Title: APEX1 (DNA repair nuclease/redox regulator APEX1), Homo sapiens [P27695] (entries 1 to 251 of 1255)

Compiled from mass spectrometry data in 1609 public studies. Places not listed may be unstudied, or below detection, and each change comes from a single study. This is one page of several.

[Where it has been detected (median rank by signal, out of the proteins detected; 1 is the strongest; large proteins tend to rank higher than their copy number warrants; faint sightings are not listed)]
COR-L24 cells [no. 82 of 8500 (1 study)]
peripheral blood leukocytes [no. 68 of 4100 (1 study)]
naive B cells [no. 70 of 3300 (2 studies, 35 to 110)]
naive T cells [no. 93 of 5400 (1 study)]
memory T cells [no. 110 of 5500 (1 study)]
leukemic stem/progenitor cells [no. 130 of 7800 (1 study)]
CD34+ hematopoietic stem/progenitor cells [no. 130 of 7000 (1 study)]
mobilized peripheral blood CD34+ cells [no. 150 of 8300 (1 study)]
ME-1 cells [no. 120 of 5800 (1 study)]
WaGa cells (Homo sapiens with Merkel cell polyomavirus) [no. 100 of 4200 (1 study)]
NCI-H660 cells [no. 160 of 9500 (1 study)]
TT cells [no. 150 of 8100 (1 study)]
SU-DIPGXIII cells [no. 86 of 2600 (1 study)]
neural stem cells [no. 160 of 8400 (2 studies, 150 to 170)]
chronic lymphocytic leukemia cells [no. 110 of 3800 (3 studies, 75 to 210)]
SW1463 cells [no. 170 of 8600 (1 study)]
conventional CD4+ T cells [no. 100 of 3000 (1 study)]
endometrium [no. 120 of 4000 (1 study)]
OCI-AML5 cells [no. 140 of 5900 (1 study)]
neurons [no. 150 of 5800 (1 study)]
BT40 cells [no. 140 of 4600 (1 study)]
double-positive cells [no. 160 of 5800 (1 study)]
peripheral blood leukemia cells [no. 160 of 5600 (3 studies, 150 to 240)]
PeTa cells [no. 130 of 3700 (1 study)]
HEK293T cells (Homo sapiens with Severe acute respiratory syndrome coronavirus 2) [no. 150 of 5200 (1 study)]
CaOV3 cells [no. 150 of 5000 (1 study)]
CD3+ T cells [no. 120 of 3100 (1 study)]
iPSC-derived neurons [no. 180 of 6800 (6 studies, 100 to 390)]
IGROV1 cells [no. 160 of 5200 (1 study)]
OCI-AML2 cells [no. 160 of 5200 (2 studies, 130 to 190)]
MKL-1 cells (Homo sapiens with Merkel cell polyomavirus) [no. 140 of 3900 (1 study)]
Kasumi-1 cells [no. 150 of 4500 (3 studies, 130 to 220)]
differentiated neural progenitor cells [no. 180 of 5900 (1 study)]
medulloblastoma [no. 200 of 7700 (2 studies, 130 to 270)]
BT-474 cells [no. 180 of 5800 (4 studies, 81 to 520)]
AML blasts [no. 180 of 5800 (2 studies)]
CD34+ bone marrow cells [no. 150 of 4100 (1 study)]
mammary xenograft tumor (Homo sapiens with Mus musculus) [no. 220 of 8100 (1 study)]
KURAMOCHI cells [no. 180 of 5100 (1 study)]
RS4;11 cells [no. 190 of 5800 (1 study)]
HL-60 cells [no. 170 of 4600 (6 studies, 110 to 340)]
PLB-985 cells [no. 200 of 5900 (1 study)]
PSN1 cells [no. 250 of 8900 (1 study)]
lentoid bodies [no. 250 of 8700 (1 study)]
NIH:OVCAR-3 cells [no. 190 of 4900 (1 study)]
1321N1 cells [no. 280 of 11000 (1 study)]
NCI-H2030 cells [no. 210 of 5600 (2 studies, 170 to 240)]
EOL-1 cells [no. 210 of 5900 (1 study)]
ovarian tumor [no. 240 of 7300 (3 studies, 200 to 340)]
pluripotent stem cell-derived neurons [no. 180 of 4100 (1 study)]
cultured adipocytes [no. 220 of 6000 (1 study)]
SK-N-BE(2) cells (Homo sapiens with Human alphaherpesvirus 3) [no. 220 of 5600 (1 study)]
KM12SM cells [no. 240 of 6700 (1 study)]
thymus [no. 160 of 3100 (1 study)]
KG-1 cells [no. 230 of 6000 (1 study)]
MV4-11 cells [no. 240 of 6300 (6 studies, 84 to 490)]
regulatory T cells [no. 170 of 3100 (1 study)]
SW1990 cells [no. 250 of 7000 (1 study)]
MOLM-13 cells [no. 210 of 4800 (4 studies, 130 to 570)]
medulloblastoma tumor [no. 280 of 8300 (1 study)]
RD cells (Homo sapiens with Enterovirus A71) [no. 160 of 2600 (1 study)]
KM12C cells [no. 260 of 6800 (1 study)]
MDA-MB-468 cells [no. 240 of 5600 (5 studies, 180 to 870)]
EA.hy926 cells [no. 280 of 7900 (2 studies, 270 to 300)]
SIG-M5 cells [no. 240 of 5800 (1 study)]
low-density neutrophils [no. 180 of 3200 (1 study)]
SEM cells [no. 300 of 8100 (1 study)]
ERα-CALUX cells [no. 220 of 4700 (1 study)]
induced pluripotent stem cells [no. 280 of 7000 (20 studies, middle half 250 to 400)]
BxPC-3 cells [no. 190 of 3300 (3 studies, 180 to 440)]
iPSC-derived myoblasts [no. 250 of 5700 (1 study)]
peripheral blood AML blasts [no. 250 of 5500 (1 study)]
OCI-AML3 cells [no. 220 of 4300 (3 studies, 120 to 260)]
A549-ACE2 cells (Homo sapiens with Severe acute respiratory syndrome-related coronavirus) [no. 250 of 5700 (1 study)]
neural progenitor cells [no. 260 of 5700 (5 studies, 140 to 350)]
H4 cells [no. 240 of 5100 (1 study)]
skin tumor [no. 200 of 3500 (2 studies, 170 to 230)]
LUHMES cells [no. 230 of 4700 (2 studies, 140 to 330)]
KG-1a cells [no. 260 of 6000 (1 study)]
patient-derived glioblastoma cells [no. 220 of 4100 (1 study)]
stem cell-derived cardiomyocyte aggregates [no. 220 of 4000 (1 study)]
RC-K8 cells [no. 310 of 7800 (1 study)]
CD4+CCR6+ T cells [no. 240 of 5000 (1 study)]
AML cells [no. 270 of 5800 (4 studies, 160 to 1100)]
SCC13 cells [no. 230 of 4400 (1 study)]
jejunal enteroids [no. 290 of 6700 (1 study)]
bone marrow [no. 220 of 3800 (2 studies, 130 to 300)]
SU.86.86 cells [no. 310 of 7900 (1 study)]
B cells [no. 190 of 2900 (3 studies, 36 to 240)]
GAMG cells [no. 300 of 7000 (2 studies, 180 to 410)]
TEX cells [no. 290 of 6800 (1 study)]
intermediate monocytes [no. 230 of 4100 (1 study)]
SK-N-BE(2) cells [no. 290 of 6600 (2 studies, 200 to 380)]
VCaP cells [no. 280 of 6300 (2 studies, 180 to 390)]
OPM-2 cells [no. 320 of 8100 (1 study)]
induced regulatory T cells [no. 210 of 3500 (1 study)]
Merkel cell carcinoma xenograft tumor (Homo sapiens with Mus musculus) [no. 380 of 11000 (1 study)]
RD cells [no. 320 of 7700 (2 studies, 210 to 420)]
umbilical cord blood [no. 170 of 2200 (1 study)]
pluripotent stem cells [no. 270 of 5600 (1 study)]
THP-1 cells (Homo sapiens with Semliki Forest virus) [no. 260 of 4900 (1 study)]
NB1 cells [no. 340 of 8300 (2 studies, 130 to 540)]
DAOY cells [no. 280 of 5900 (2 studies, 230 to 340)]
PL-21 cells [no. 280 of 5700 (1 study)]
HD-MB03 cells [no. 240 of 4300 (2 studies, 180 to 300)]
SCaBER cells [no. 270 of 5400 (1 study)]
92-1 cells [no. 200 of 2900 (1 study)]
prostate tumor xenograft [no. 140 of 1500 (1 study)]
Ewing sarcoma cells [no. 320 of 7300 (1 study)]
SaOS-2 cells [no. 310 of 7000 (1 study)]
kidney organoids [no. 230 of 3800 (2 studies, 220 to 250)]
LP-1 cells [no. 350 of 8100 (1 study)]
MM6 cells [no. 300 of 5900 (1 study)]
LNCaP cells [no. 270 of 5000 (8 studies, middle half 190 to 400)]
LS180 cells [no. 400 of 11000 (1 study)]
iPSC-derived neural cells [no. 360 of 8300 (1 study)]
JeKo-1 cells [no. 290 of 5500 (1 study)]
U937 cells [no. 290 of 5400 (6 studies, 160 to 760)]
A1847 cells [no. 260 of 4400 (1 study)]
iPSC-derived cardiomyocytes [no. 270 of 4600 (8 studies, middle half 200 to 360)]
NB4 cells [no. 280 of 4900 (2 studies, 210 to 340)]
iPSC-derived dopaminergic neurons [no. 370 of 8800 (1 study)]
iPS cells [no. 230 of 3400 (5 studies, 160 to 280)]
JHOC-5 cells [no. 330 of 6900 (2 studies, 290 to 370)]
retinal pigment epithelium [no. 340 of 7100 (1 study)]
Mono-Mac-6 cells [no. 310 of 6000 (1 study)]
LNCaP AI cells [no. 330 of 6700 (1 study)]
stem cell-derived cerebral organoids [no. 300 of 5600 (1 study)]
NBL-S cells [no. 250 of 3900 (1 study)]
iPSC-derived cardiomyocyte differentiation culture [no. 270 of 4400 (1 study)]
cortical organoids [no. 280 of 4800 (5 studies, 200 to 1000)]
HepG2 cells [no. 310 of 5800 (21 studies, middle half 220 to 470)]
OVSAHO cells [no. 290 of 5000 (1 study)]
naive pluripotent stem cells [no. 270 of 4300 (1 study)]
NCI-H23 cells [no. 300 of 5400 (2 studies, 180 to 420)]
SK-N-BE(2)-C cells [no. 280 of 4700 (1 study)]
BE(2)-C cells [no. 300 of 5400 (2 studies, 180 to 430)]
lymphoma cell lines [no. 400 of 9100 (1 study)]
prostate tumor orthograft (Homo sapiens with Mus musculus) [no. 230 of 3000 (1 study)]
neuroblastoma cells [no. 220 of 2700 (2 studies, 170 to 270)]
iPSC-derived cardiac cells [no. 350 of 6800 (1 study)]
THP-1 cells (Homo sapiens with Mycobacterium marinum) [no. 240 of 3100 (1 study)]
SKM-1 cells [no. 330 of 6000 (1 study)]
trophectoderm-like cells [no. 400 of 8600 (1 study)]
low-grade serous ovarian cancer cells [no. 250 of 3400 (1 study)]
HEK293 Flp-In cells [no. 400 of 8400 (1 study)]
A549-ACE2 cells (Homo sapiens with Severe acute respiratory syndrome coronavirus 2) [no. 320 of 5700 (3 studies, 270 to 1100)]
A549-ACE2 cells [no. 320 of 5700 (3 studies, 270 to 1100)]
NLF cells [no. 260 of 3600 (1 study)]
pancreatic cancer cell lines [no. 260 of 3500 (1 study)]
hESC-derived organoids [no. 370 of 7200 (1 study)]
C-28/I2 cells [no. 270 of 3800 (1 study)]
lung adenocarcinoma cells [no. 370 of 7100 (2 studies, 230 to 510)]
prostate cancer cells [no. 370 of 7100 (3 studies, 230 to 800)]
cultured cancer cells [no. 400 of 8300 (1 study)]
UPMD2 cells [no. 250 of 3200 (1 study)]
microglia [no. 380 of 7200 (1 study)]
KYSE-270 cells [no. 400 of 8300 (1 study)]
A2780 cells [no. 350 of 6100 (4 studies, 250 to 410)]
RKO cells [no. 320 of 5200 (9 studies, middle half 210 to 330)]
cholangiocytes [no. 390 of 7500 (1 study)]
retina [no. 290 of 4100 (2 studies, 210 to 380)]
SH-SY5Y cells [no. 390 of 7100 (16 studies, middle half 340 to 720)]
spleen [no. 260 of 3200 (1 study)]
NT2-D1 cells [no. 320 of 4800 (1 study)]
peripheral blood mononuclear cells [no. 360 of 5900 (5 studies, 99 to 710)]
colon cancer cells [no. 370 of 6100 (1 study)]
HEK293A cells [no. 310 of 4400 (1 study)]
A673 cells [no. 370 of 5900 (2 studies, 250 to 480)]
ES-2 cells [no. 330 of 4800 (1 study)]
glioma stem cells [no. 400 of 7000 (3 studies, 370 to 420)]
SD-1 cells [no. 370 of 5700 (1 study)]
H9 embryonic stem cells [no. 330 of 4600 (1 study)]
liver metastasis [no. 410 of 7000 (1 study)]
brain organoids (Homo sapiens with Oropouche virus) [no. 350 of 5200 (1 study)]
NALM-6 cells [no. 440 of 8100 (1 study)]
CD4+ CAR-T cells [no. 350 of 5100 (1 study)]
C3A cells [no. 290 of 3400 (1 study)]
Jurkat cells [no. 370 of 5600 (19 studies, middle half 250 to 440)]
SK-OV-3 cells [no. 320 of 4400 (4 studies, 240 to 950)]
endothelial colony forming cells [no. 450 of 8300 (1 study)]
neuroepithelial stem cells [no. 280 of 3200 (1 study)]
T cells [no. 300 of 3700 (7 studies, 61 to 1500)]
bone marrow plasma cells [no. 350 of 4900 (2 studies, 270 to 430)]
AMO-1 cells [no. 310 of 3900 (2 studies, 300 to 320)]
JSQ-3 cells [no. 290 of 3300 (1 study)]
neural stem cell spheroids [no. 260 of 2600 (1 study)]
choroid plexus organoids [no. 400 of 6300 (1 study)]
CD4+ T cells [no. 360 of 5200 (4 studies, 150 to 1100)]
KM12 cells [no. 380 of 5500 (2 studies, 190 to 570)]
Huh1 cells [no. 390 of 5900 (2 studies, 260 to 520)]
SW480 and SW620 cells [no. 310 of 3700 (1 study)]
cardiac organoids [no. 370 of 5200 (2 studies, 300 to 440)]
skin-derived mast cells [no. 330 of 4100 (1 study)]
iPSC-derived astrocytes (Homo sapiens with JC polyomavirus) [no. 450 of 7600 (1 study)]
Huh7 cells [no. 420 of 6500 (14 studies, middle half 300 to 720)]
jejunal mucosa [no. 410 of 6400 (1 study)]
A549 cells [no. 400 of 6200 (33 studies, middle half 330 to 520)]
ALL-SIL cells [no. 300 of 3300 (1 study)]
T-ALL cells [no. 360 of 4800 (2 studies, 260 to 460)]
SW620 cells [no. 370 of 5000 (6 studies, 240 to 540)]
LM3 cells [no. 380 of 5300 (1 study)]
NT2 cells [no. 410 of 6100 (2 studies, 320 to 510)]
OV81.2 cells [no. 450 of 7200 (1 study)]
293T cells (Homo sapiens with Severe acute respiratory syndrome coronavirus 2) [no. 470 of 7600 (1 study)]
HCT116 cells [no. 380 of 5100 (34 studies, middle half 330 to 460)]
H4 neuroglioma cells [no. 320 of 3500 (1 study)]
ovary [no. 320 of 3600 (2 studies, 240 to 400)]
iPSC-derived midbrain progenitor cells [no. 440 of 6700 (1 study)]
HepAD38 cells [no. 360 of 4400 (1 study)]
SK-N-SH cells (Homo sapiens with Severe acute respiratory syndrome coronavirus 2) [no. 370 of 4600 (1 study)]
PC-3 and PC-3M cells [no. 280 of 2600 (1 study)]
RCC4 cells [no. 430 of 6300 (1 study)]
A549 cells (Homo sapiens with Human adenovirus C serotype 5) [no. 410 of 5600 (1 study)]
Flp-In 293 cells [no. 480 of 7700 (1 study)]
U2OS cells [no. 380 of 4800 (20 studies, middle half 280 to 470)]
SCC-25 cells [no. 310 of 3300 (1 study)]
DKFZ-BT40 cells [no. 410 of 5600 (1 study)]
coronary artery endothelial cells [no. 350 of 3900 (4 studies, 140 to 970)]
monocytes [no. 300 of 2900 (4 studies, 170 to 370)]
ChiPS4 cells [no. 340 of 3900 (1 study)]
blood neutrophils [no. 330 of 3500 (10 studies, middle half 300 to 360)]
liver sinusoidal endothelial cells [no. 460 of 6800 (1 study)]
HUVEC-CS cells [no. 430 of 5900 (1 study)]
H460 cells [no. 390 of 4800 (2 studies, 290 to 480)]
teratoma [no. 330 of 3400 (1 study)]
iPSC-derived cortical neurons [no. 420 of 5500 (2 studies, 160 to 670)]
DLD-1 cells [no. 350 of 3800 (9 studies, middle half 270 to 410)]
THP-1 cells [no. 380 of 4400 (20 studies, middle half 240 to 530)]
HEK293T cells [no. 400 of 4900 (49 studies, middle half 330 to 490)]
frontal lobe [no. 310 of 3000 (1 study)]
iris [no. 300 of 2800 (1 study)]
Ishikawa cells [no. 420 of 5400 (2 studies, 300 to 540)]
DKFZ-BT66 cells [no. 430 of 5700 (1 study)]
HT-29 cells [no. 480 of 7100 (6 studies, 320 to 1600)]
colorectal adenoma [no. 410 of 5200 (2 studies, 330 to 500)]
THP-1 macrophages [no. 360 of 4000 (10 studies, middle half 290 to 490)]
tumor interstitial fluid [no. 210 of 1400 (2 studies, 150 to 280)]
UM-UC-3 cells [no. 370 of 4100 (2 studies, 230 to 520)]
HK-2 cells (Homo sapiens with Severe acute respiratory syndrome coronavirus 2) [no. 380 of 4300 (1 study)]
Ewing sarcoma xenograft tumors (Homo sapiens with Mus musculus) [no. 440 of 5600 (1 study)]
lung endothelial cells [no. 540 of 8500 (1 study)]
bladder cancer cell lines [no. 410 of 4900 (1 study)]
A549 cells (Homo sapiens with Severe acute respiratory syndrome coronavirus 2) [no. 370 of 4100 (4 studies, 280 to 940)]
KARPAS-45 cells [no. 340 of 3400 (1 study)]
pancreatic duct-like organoids [no. 420 of 5200 (2 studies, 360 to 480)]
MEL202 R625G-DEG cells [no. 520 of 7900 (1 study)]
WPMY-1 cells [no. 320 of 3100 (1 study)]
endometrial organoids [no. 190 of 1100 (1 study)]
ML-2 cells [no. 450 of 5800 (1 study)]
skin mast cells [no. 320 of 2900 (1 study)]